## Lipidome of human subcutaneous white adipose tissue in severe obesity versus leanness

Abdominal subcutaneous white adipose tissue from lean (BMI below 25) and severely obese (BMI above 40) adults was pooled by group and profiled by C18 reversed-phase LC-MS lipidomics with semi-absolute quantification against internal standards. Before analysis, the bulk triacylglycerols were removed by liquid-liquid extraction so that membrane and signalling lipids such as phospholipids, sphingolipids and diacylglycerols could be measured.

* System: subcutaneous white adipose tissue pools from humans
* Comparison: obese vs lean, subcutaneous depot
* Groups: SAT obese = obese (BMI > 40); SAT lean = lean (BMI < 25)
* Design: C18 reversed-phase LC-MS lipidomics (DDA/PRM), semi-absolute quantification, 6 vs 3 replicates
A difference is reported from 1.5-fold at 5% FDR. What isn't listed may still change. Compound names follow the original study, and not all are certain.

Of 474 compounds tested, 21 were higher and 25 lower in “SAT obese” than in “SAT lean”.

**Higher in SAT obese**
Molecule	Fold	Consistent replicates
PC P-18:2_20:5	5.4×	6/6
Cer 18:2;O2/18:0	5.4×	6/6
PE P-14:0_20:4	5.2×	6/6
Cer 18:2;O2/23:1	4.5×	6/6
Cer 18:2;O2/14:0	4.4×	6/6
DG 16:1_20:5	4×	6/6
Cer 18:2;O2/22:0	4×	6/6
Cer 18:2;O2/15:0	3.4×	6/6
Cer 18:2;O2/24:2	3.4×	6/6
Cer 18:2;O2/16:0	3×	6/6
Cer 18:2;O2/20:0	3×	6/6
Cer 40:3;O2	2.9×	6/6
Cer 42:3;O2	2.9×	6/6
Cer 18:2;O2/23:0	2.8×	6/6
PC P-16:1_20:4	2.6×	6/6
DG 16:0_22:6	2.5×	6/6
DG 14:0_20:4	2.5×	6/6
PC P-16:0_22:6	2.4×	6/6
DG 16:0_20:5	2.3×	6/6
Cer 18:2;O2/24:0	2.3×	6/6
PC P-16:0_20:5	2×	6/6

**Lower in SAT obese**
Name	Fold	Consistent replicates
SM 41:0;O2	21×	6/6
LPC 22:1	10×	6/6
PI 16:1_18:1	7.1×	6/6
LPC 19:1	6.9×	6/6
PE P-20:0_22:5	5.3×	6/6
DG 18:1_22:1	5.2×	6/6
LPC 19:0	4.4×	6/6
LPC 20:1	4.4×	6/6
LPC 20:0	4.3×	6/6
LPE 20:2	3.9×	5/5
SM 40:0;O2	3.5×	6/6
PE P-18:1_17:1	3.3×	6/6
LPC 17:1	3.3×	6/6
PE P-18:1_18:2	3.2×	6/6
PE P-17:0_18:2	3.1×	6/6
LPC 15:0	3.1×	6/6
SM 38:0;O2	3.1×	6/6
LPC 18:1	2.9×	6/6
PC 20:1_20:4	2.8×	6/6
PE P-18:0_18:2	2.7×	6/6
PS 18:1_18:1	2.7×	5/5
LPC 18:2	2.5×	6/6
PE 20:0_20:4	2.5×	6/6
LPC 16:1	2.1×	6/6
PE 16:1_18:1	1.9×	6/6

Many of the species higher in obese tissue are ceramides with a doubly unsaturated sphingoid base (Cer 18:2;O2), an atypical ceramide class, together with plasmalogen phosphatidylcholines carrying polyunsaturated chains such as 20:4, 20:5 and 22:6. Many lysophosphatidylcholines and several saturated sphingomyelins are lower. Adipose tissue holds blood, and lysophosphatidylcholines are abundant in plasma, so part of that signal may come from blood in the tissue rather than from adipocytes. The replicates are repeat measurements of pooled tissue, not separate individuals, and the lean pool comes from only a few donors.